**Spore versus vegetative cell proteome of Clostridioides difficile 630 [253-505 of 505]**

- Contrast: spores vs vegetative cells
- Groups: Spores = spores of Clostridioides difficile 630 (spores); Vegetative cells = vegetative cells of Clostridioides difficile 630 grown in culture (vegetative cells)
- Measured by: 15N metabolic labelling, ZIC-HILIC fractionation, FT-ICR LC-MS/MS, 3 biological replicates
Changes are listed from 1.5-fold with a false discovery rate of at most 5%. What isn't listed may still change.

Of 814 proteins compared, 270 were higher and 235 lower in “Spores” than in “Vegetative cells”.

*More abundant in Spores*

| gene | description | factor | same direction in |
| --- | --- | --- | --- |
| CD630_05770 | Hydrolase | 11× | 2/2 |
| rpmD | Large ribosomal subunit protein uL30 | 11× | 3/3 |
| ptsH | PTS system, HPr protein | 11× | 3/3 |
| CD630_07260 | Bifunctional carbon monoxide dehydrogenase/acetyl-CoA synthase, delta subunit | 10× | 2/2 |
| gcvH | Glycine cleavage system H protein | 9.9× | 3/3 |
| ccpA | Transcriptional regulator, LacI family | 9.7× | 3/3 |
| CD630_25820 | Metal-dependent peptidase | 9.7× | 3/3 |
| CD630_24411 | PhoH-like protein | 8.6× | 2/2 |
| gcvTPA | Multifunctional fusion protein | 8.1× | 3/3 |
| fhs | Formate--tetrahydrofolate ligase | 8× | 3/3 |
| CD630_32690 | Oligopeptidase F | 7.8× | 3/3 |
| trxA | Thioredoxin | 7.4× | 3/3 |
| obg | GTPase Obg | 7.3× | 2/2 |
| CD630_24340 | DUF4342 domain-containing protein | 7.3× | 3/3 |
| CD630_07270 | Bifunctional carbon monoxide dehydrogenase/acetyl-CoA synthase, methyltransferase subunit | 7.1× | 3/3 |
| CD630_36100 | Glyoxalase | 7.1× | 3/3 |
| A0A160XBC5 |  | 7× | 2/2 |
| rbfA | Ribosome-binding factor A | 7× | 2/2 |
| CD630_23650 | ABC-type transport system,nitrate/sulfonate/taurine extracellular solute-binding protein | 6.7× | 3/3 |
| prsA1 | Peptidylprolyl isomerase PrsA-like | 6.5× | 3/3 |
| dnaA | Chromosomal replication initiator protein DnaA | 6.3× | 2/2 |
| CD630_12470 | Zinc ribbon domain-containing protein | 6.3× | 3/3 |
| deoB | Phosphopentomutase | 6.3× | 2/2 |
| folD | Bifunctional protein FolD | 6.2× | 3/3 |
| CD630_35950 | Aminopeptidase | 6.1× | 3/3 |
| nudF | Hydrolase, NUDIX family | 6.1× | 2/2 |
| CD630_36610 | MazG-like family protein | 6.1× | 3/3 |
| A0A160WWB4 |  | 6× | 2/2 |
| mnmE | tRNA modification GTPase MnmE | 5.8× | 2/2 |
| rnj | Ribonuclease J | 5.7× | 3/3 |
| oppA | ABC-type transport system, oligopeptide-family extracellular solute-binding protein | 5.6× | 3/3 |
| CD630_20560 | Membrane protein | 5.4× | 3/3 |
| tetM | Tetracycline resistance protein Tn5397 | 5.3× | 3/3 |
| ssuA | ABC-type transport system,alkanesulfonates-family extracellular solute-binding protein | 5.3× | 3/3 |
| CD630_11650 | Rna-binding protein, yhby family | 5.1× | 2/2 |
| CD630_15560 | Polysaccharide deacetylase | 5× | 3/3 |
| carA | Carbamoyl phosphate synthase small chain | 4.8× | 3/3 |
| ptb1 | Phosphate butyryltransferase (Phosphotransbutyrylase) | 4.7× | 2/2 |
| rho | Transcription termination factor Rho | 4.5× | 2/2 |
| CD630_10720 | M18 family aminopeptidase | 4.4× | 3/3 |
| ligA | DNA ligase | 4.2× | 3/3 |
| A0A160Y4A5 |  | 4.2× | 2/2 |
| CD630_30130 | PTS system, mannose-specfic IIC component | 4.2× | 2/2 |
| purR | Transcriptional regulator, Purine operon repressor | 4.2× | 3/3 |
| ybeY | Endoribonuclease YbeY | 3.8× | 2/2 |
| CD630_21200 | Probable nitronate monooxygenase | 3.8× | 2/2 |
| rsbW | Serine-protein kinase RsbW | 3.7× | 3/3 |
| thiI | Probable tRNA sulfurtransferase | 3.7× | 2/2 |
| CD630_28010 | Preprotein translocase, yajc subunit | 3.7× | 3/3 |
| codY | Global transcriptional regulator CodY | 3.7× | 3/3 |
| nusA | Transcription termination/antitermination protein NusA | 3.6× | 3/3 |
| rsbV | Anti-sigma factor antagonist | 3.6× | 3/3 |
| CD630_14970 | Type I restriction enzyme R protein N-terminal domain-containing protein | 3.5× | 2/2 |
| CD630_33110 | DUF3783 domain-containing protein | 3.4× | 2/2 |
| CD630_10790 | Transcriptional regulator, LysR family | 3.4× | 2/2 |
| hupA | Non-specific DNA-binding protein HBsu signal recognition particle-like (SRP) component | 3.3× | 3/3 |
| cspB | Cold shock protein CspB | 3.2× | 3/3 |
| eam | Glutamate 2,3-aminomutase | 3.2× | 3/3 |
| hflX | GTPase HflX | 3.2× | 3/3 |
| CD630_34580 | Membrane protein | 3.1× | 3/3 |
| ptb | Phosphate butyryltransferase | 3.1× | 3/3 |
| CD630_30140 | PTS system, mannose-specfic IIB component | 3.1× | 3/3 |
| CD630_01150 | 4Fe-4S ferredoxin, iron-sulfur binding domain protein, delta subunit | 3.1× | 3/3 |
| purD | Phosphoribosylamine--glycine ligase | 3× | 2/2 |
| A0A160WSF7 |  | 2.9× | 2/2 |
| der | GTPase Der | 2.9× | 3/3 |
| CD630_22610 | Peptidase, M24 family | 2.9× | 3/3 |
| CD630_08980 | UPF0371 protein CD630_08980 | 2.8× | 3/3 |
| CD630_10080 | S1 rna binding domain protein | 2.8× | 2/2 |
| CD630_12160 | Copper transporter | 2.7× | 3/3 |
| infA | Translation initiation factor IF-1 | 2.7× | 2/2 |
| A0A160Y181 |  | 2.6× | 2/2 |
| CD630_05570 | Uridine kinase | 2.5× | 3/3 |
| gyrA | DNA gyrase subunit A | 2.5× | 3/3 |
| CD630_12860 | UPF0473 protein CD630_12860 | 2.5× | 2/2 |
| iscS1 | Cysteine desulfurase | 2.5× | 2/2 |
| CD630_05460 | Membrane protein, DUF975 family | 2.5× | 3/3 |
| hfq | RNA-binding protein Hfq | 2.4× | 3/3 |
| hisF | Imidazole glycerol phosphate synthase subunit HisF | 2.4× | 2/2 |
| CD630_24120 | Transcriptional repressor ccpn | 2.4× | 3/3 |
| CD630_01140 | Atp/gtp-binding protein | 2.4× | 2/2 |
| polA | DNA polymerase I | 2.4× | 3/3 |
| CD630_12280 | Peptidase, U32 family | 2.4× | 3/3 |
| CD630_19430 | Uncharacterized protein | 2.4× | 3/3 |
| CD630_25890 | Probable endoribonuclease YicC | 2.3× | 3/3 |
| CD630_10530 | Oligonucleotide binding protein possibly involved in recognition/discrimination or editing of prolyl-tRNA | 2.3× | 2/2 |
| rpoZ | DNA-directed RNA polymerase subunit omega | 2.3× | 3/3 |
| infC | Translation initiation factor IF-3 | 2.2× | 3/3 |
| carB1 | Carbamoyl phosphate synthase large chain | 2.2× | 3/3 |
| nagA | N-acetylglucosamine-6-phosphate deacetylase | 2.2× | 2/2 |
| xynB | PTS system, xyloside-specific IIB component | 2.2× | 3/3 |
| CD630_08810 | Band 7 domain-containing protein | 2.2× | 3/3 |
| gpsA | Glycerol-3-phosphate dehydrogenase [NAD(P)+] | 2.2× | 3/3 |
| A0A160WQW5 |  | 2.2× | 2/2 |
| pyrB | Aspartate carbamoyltransferase catalytic subunit | 2.2× | 2/2 |
| sigA1 | RNA polymerase sigma factor SigA | 2.2× | 2/2 |
| jag | RNA-binding protein KhpB | 2.1× | 2/2 |
| fabD | Malonyl CoA-acyl carrier protein transacylase | 2.1× | 3/3 |
| CD630_12150 | Thiamine diphosphokinase | 2.1× | 3/3 |
| khpA | RNA-binding protein KhpA | 2.1× | 3/3 |
| pepT | Peptidase T | 2.1× | 3/3 |
| sip2 | Signal peptidase I | 2.1× | 2/2 |
| rimP | Ribosome maturation factor RimP | 2.1× | 3/3 |
| terD4 | Tellurium resistance protein terD4 | 2.1× | 3/3 |
| CD630_26830 | Phosphate propanoyltransferase | 2× | 3/3 |
| clpC | Class III stress response-related ATPase, AAA+ superfamily | 2× | 3/3 |
| pnp | Polyribonucleotide nucleotidyltransferase | 2× | 3/3 |
| fabF | 3-oxoacyl-[acyl-carrier-protein] synthase 2 | 2× | 3/3 |
| infB | Translation initiation factor IF-2 | 2× | 3/3 |
| alaS | Alanine--tRNA ligase | 1.9× | 3/3 |
| coaBC | Coenzyme A biosynthesis bifunctional protein CoaBC | 1.9× | 3/3 |
| CD630_07560 | Nitroreductase | 1.9× | 2/2 |
| CD630_34970 | Bifunctional protein | 1.9× | 2/2 |
| CD630_35650 | Transcriptional regulator, GntR family | 1.9× | 3/3 |
| CD630_32210 | Peptidase, M20D family | 1.9× | 3/3 |
| rpoC | DNA-directed RNA polymerase subunit beta' | 1.9× | 3/3 |
| oxaA1 | Sporulation membrane protein SpoIIIJ | 1.9× | 2/2 |
| plsX | Phosphate acyltransferase | 1.9× | 2/2 |
| CD630_27780 | Glycosyl transferase | 1.8× | 2/2 |
| buk | Probable butyrate kinase | 1.8× | 3/3 |
| CD630_17640 | Phenylalanyl-tRNA synthetase beta chain | 1.8× | 3/3 |
| CD630_30180 | Oxidoreductase | 1.8× | 3/3 |
| mnmG | tRNA uridine 5-carboxymethylaminomethyl modification enzyme MnmG | 1.8× | 2/2 |
| hisI | Histidine biosynthesis bifunctional protein HisIE | 1.8× | 2/2 |
| prs | Ribose-phosphate pyrophosphokinase | 1.7× | 3/3 |
| pepD | Cytosol non-specific dipeptidase | 1.7× | 3/3 |
| CD630_21810 | Alpha/beta hydrolase | 1.7× | 3/3 |
| CD630_25570 | H+-ATPase subunit H | 1.7× | 2/2 |
| pyrC | Dihydroorotase | 1.7× | 2/2 |
| CD630_00070 | Spore protein | 1.7× | 3/3 |
| CD630_16230 | Oxidoreductase | 1.7× | 3/3 |
| CD630_33980 | Hydrolase, NUDIX family | 1.7× | 2/2 |
| rpoB | DNA-directed RNA polymerase subunit beta | 1.7× | 3/3 |
| pyrE | Orotate phosphoribosyltransferase | 1.7× | 3/3 |
| ychF | Ribosome-binding ATPase YchF | 1.7× | 3/3 |
| fabH | Beta-ketoacyl-[acyl-carrier-protein] synthase III | 1.6× | 3/3 |
| rpoA | DNA-directed RNA polymerase subunit alpha | 1.6× | 3/3 |
| CD630_25610 | Phosphatase | 1.6× | 3/3 |
| cobB | Cobyrinate a,c-diamide synthase | 1.6× | 2/2 |
| CD630_05670 | DegV family protein | 1.6× | 2/2 |
| CD630_14000 | DUF3867 domain-containing protein | 1.6× | 3/3 |
| thrS | Threonine--tRNA ligase | 1.6× | 3/3 |
| deoC | Deoxyribose-phosphate aldolase | 1.5× | 2/2 |
| sseA | 3-mercaptopyruvate sulfurtransferase | 1.5× | 3/3 |

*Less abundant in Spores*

| gene | name | factor | same direction in |
| --- | --- | --- | --- |
| A0A160WDG5 |  | 3.6× | 2/2 |
| CD630_30100 | Cytochrome C assembly protein | 3.6× | 2/2 |
| A0A161KP70 |  | 3.5× | 2/2 |
| CD630_08650 | Protein-ADP-ribose hydrolase | 3.5× | 3/3 |
| gapA | Glyceraldehyde-3-phosphate dehydrogenase | 3.4× | 3/3 |
| CD630_29630 | L,D-TPase catalytic domain-containing protein | 3.4× | 3/3 |
| prdD | Proline reductase PrdD | 3.4× | 3/3 |
| groEL | Chaperonin GroEL | 3.4× | 3/3 |
| tal | Probable transaldolase | 3.4× | 3/3 |
| fba | Fructose-1,6-bisphosphate aldolase | 3.3× | 3/3 |
| CD630_24070 | Multidrug efflux pump | 3.3× | 3/3 |
| htpG | Heat shock protein 90 (Heat shock protein HtpG)(High temperature protein G) | 3.3× | 3/3 |
| dapG | Aspartokinase | 3.2× | 3/3 |
| terD2 | Tellurium resistance protein terD2 | 3.2× | 3/3 |
| hpf | Ribosome hibernation promoting factor | 3.1× | 3/3 |
| cwp18 | Cell wall-binding protein cwp18 | 3.1× | 3/3 |
| thrC | Threonine synthase | 3.1× | 3/3 |
| A0A160WT39 |  | 3.1× | 2/2 |
| dut | Deoxyuridine 5'-triphosphate nucleotidohydrolase | 3.1× | 3/3 |
| CD630_35700 | Peptidase, M19 family | 3.1× | 3/3 |
| glnA | glutamine synthetase | 3.1× | 3/3 |
| rbr | Rubrerythrin | 3× | 3/3 |
| tkt1 | Transketolase, N-terminal (Sedoheptulose-7-phosphate:D-glyceraldehyde-3-phosphate glycolaldehydetransferase) | 3× | 3/3 |
| prdE | Proline reductase PrdE | 3× | 3/3 |
| CD630_14590 | 5-nitroimidazole antibiotic resistance protein | 2.9× | 2/2 |
| accC | Biotin carboxylase | 2.9× | 3/3 |
| CD630_14710 | Membrane protein | 2.9× | 2/2 |
| CD630_24470 | Histidine triad (HIT) protein | 2.9× | 3/3 |
| CD630_25020 | Pyridoxal phosphate-dependent transferase | 2.9× | 3/3 |
| CD630_27050 | Amidohydrolase | 2.8× | 2/2 |
| rbo | Desulfoferrodoxin | 2.8× | 3/3 |
| hemB | Delta-aminolevulinic acid dehydratase | 2.8× | 3/3 |
| cbiF | Cobalt-precorrin-4 C(11)-methyltransferase (Cobalt-precorrin-3 methylase) | 2.7× | 2/2 |
| CD630_23690 | Uncharacterized protein | 2.7× | 3/3 |
| CD630_27170 | Sporulation protein | 2.7× | 3/3 |
| CD630_08120 | Universal stress protein A (UspA) | 2.6× | 3/3 |
| prdA | D-proline reductase proprotein prdA | 2.6× | 3/3 |
| CD630_07900 | Hydrolase, NUDIX family | 2.5× | 3/3 |
| CD630_31670 | Phosphatidylethanolamine-binding regulatory protein | 2.5× | 3/3 |
| glmM | Phosphoglucosamine mutase | 2.5× | 3/3 |
| fliC | Flagellin | 2.4× | 3/3 |
| dnaK | Chaperone protein DnaK | 2.4× | 3/3 |
| CD630_28550 | NAD(P)-binding oxidoreductase | 2.4× | 2/2 |
| A0A160YPC6 |  | 2.4× | 2/2 |
| dapF | Diaminopimelate epimerase | 2.4× | 3/3 |
| cbiK | Sirohydrochlorin cobaltochelatase | 2.4× | 3/3 |
| dapB2 | 4-hydroxy-tetrahydrodipicolinate reductase | 2.4× | 3/3 |
| rex | Redox-sensing transcriptional repressor Rex | 2.4× | 3/3 |
| CD630_16390 | Tellurite associated resistance protein | 2.3× | 3/3 |
| CD630_03300 | Phospholipase, patatin family | 2.3× | 3/3 |
| CD630_33100 | D-isomer specific 2-hydroxyacid dehydrogenase | 2.3× | 2/2 |
| CD630_14740 | Rubrerythrin (Rr) | 2.3× | 3/3 |
| tkt' | Transketolase, central and C-terminal (Sedoheptulose-7-phosphate:D-glyceraldehyde-3-phosphate glycolaldehydetransferase) | 2.3× | 3/3 |
| CD630_26130 | Peptidase, M24 family | 2.2× | 3/3 |
| grpE | Protein GrpE | 2.2× | 3/3 |
| CD630_21740 | ABC-type transport system,cystine/aminoacid-family extracellular solute-binding protein | 2.2× | 3/3 |
| CD630_29990 | ABC-type transport system, iron-family extracellular solute-binding protein | 2.2× | 3/3 |
| CD630_32430 | Uncharacterized protein | 2.2× | 3/3 |
| CD630_23960 | Flavin reductase like domain-containing protein | 2.2× | 2/2 |
| gpmI | 2,3-bisphosphoglycerate-independent phosphoglycerate mutase | 2.1× | 3/3 |
| pfkA | ATP-dependent 6-phosphofructokinase | 2.1× | 3/3 |
| ldhA | D-lactate dehydrogenase | 2× | 3/3 |
| CD630_35710 | SEC-C domain-containing protein | 2× | 3/3 |
| CD630_19530 | Coenzyme F420:L-glutamate ligase-like domain-containing protein | 2× | 3/3 |
| A0A160WNG6 |  | 2× | 2/2 |
| CD630_07950 | Probable transcriptional regulatory protein CD630_07950 | 2× | 3/3 |
| CD630_19930 | Decarboxylase | 1.9× | 3/3 |
| CD630_36690 | Exported protein | 1.9× | 3/3 |
| CD630_26190 | Cell-division initiation protein DivIVA | 1.9× | 3/3 |
| pgm | Phosphoglucomutase | 1.9× | 3/3 |
| CD630_22590 | Cupin domain protein | 1.9× | 2/2 |
| atpH | ATP synthase subunit delta | 1.9× | 3/3 |
| gtaB | UTP--glucose-1-phosphate uridylyltransferase | 1.8× | 3/3 |
| atpG | ATP synthase gamma chain | 1.8× | 3/3 |
| glgA | Glycogen synthase | 1.8× | 2/2 |
| CD630_07360 | DUF8180 domain-containing protein | 1.8× | 3/3 |
| lysS | Lysine--tRNA ligase | 1.8× | 3/3 |
| secA2 | Protein translocase subunit SecA 2 | 1.8× | 3/3 |
| CD630_25470 | Glycoside hydrolase 123 catalytic domain-containing protein | 1.8× | 3/3 |
| dtd | D-aminoacyl-tRNA deacylase | 1.8× | 2/2 |
| CD630_28190 | Amino acid racemase | 1.8× | 3/3 |
| murD | UDP-N-acetylmuramoylalanine--D-glutamate ligase | 1.8× | 3/3 |
| leuS | Leucine--tRNA ligase | 1.8× | 3/3 |
| atpF | ATP synthase subunit b | 1.8× | 3/3 |
| ftsK | DNA FtsK/SpoIIIE translocase | 1.8× | 3/3 |
| CD630_27420 | Hydrolase beta-lactamase-like | 1.8× | 3/3 |
| tig | Trigger factor | 1.8× | 3/3 |
| ppaC | inorganic diphosphatase | 1.8× | 3/3 |
| dapA3 | 4-hydroxy-tetrahydrodipicolinate synthase | 1.7× | 3/3 |
| ssb1 | Single-stranded DNA-binding protein | 1.7× | 2/2 |
| atpD | ATP synthase subunit beta | 1.7× | 3/3 |
| CD630_07350 | DUF3842 family protein | 1.7× | 3/3 |
| dapB1 | 4-hydroxy-tetrahydrodipicolinate reductase | 1.7× | 3/3 |
| pfo | Pyruvate:ferredoxin oxidoreductase | 1.7× | 3/3 |
| bcd2 | Butyryl-CoA dehydrogenase | 1.7× | 3/3 |
| murF | UDP-N-acetylmuramoyl-tripeptide--D-alanyl-D-alanine ligase | 1.7× | 3/3 |
| cobT | Nicotinate-nucleotide--dimethylbenzimidazole phosphoribosyltransferase | 1.6× | 2/2 |
| metQ | ABC-type transport system, methionine-specific substrate-binding lipoprotein | 1.6× | 3/3 |
| CD630_05440 | Ornithine cyclodeaminase | 1.6× | 3/3 |
| CD630_01160 | Ferredoxin/flavodoxin oxidoreductase,alpha subunit | 1.6× | 3/3 |
| mreC | Cell shape-determining protein MreC | 1.6× | 2/2 |
| pyk | Pyruvate kinase | 1.6× | 3/3 |
| rpsA | 30S ribosomal protein S1 | 1.6× | 3/3 |
| galE | UDP-glucose 4-epimerase | 1.6× | 3/3 |
| CD630_24530 | CRISPR-associated negative autoregulator | 1.5× | 2/2 |
| ftnA | Ferritin | 1.5× | 3/3 |
| thyX | Flavin-dependent thymidylate synthase | 1.5× | 3/3 |
| pflA | Pyruvate formate-lyase-activating enzyme | 1.5× | 2/2 |
| glyA | Serine hydroxymethyltransferase | 1.5× | 3/3 |